## LOC100797017, Benzyl alcohol O-benzoyltransferase in Glycine max

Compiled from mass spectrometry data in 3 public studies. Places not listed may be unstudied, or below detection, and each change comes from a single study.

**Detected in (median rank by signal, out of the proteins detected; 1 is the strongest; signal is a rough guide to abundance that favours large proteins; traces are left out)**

  root [rank 340 of 5500 (1 study)]
  leaf [rank 870 of 7200 (1 study)]
  radicle [rank 790 of 3100 (1 study)]

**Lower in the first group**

  radicles of germinating soybean seeds | 50 mM CaCl2 vs water | 4.4× (n=3)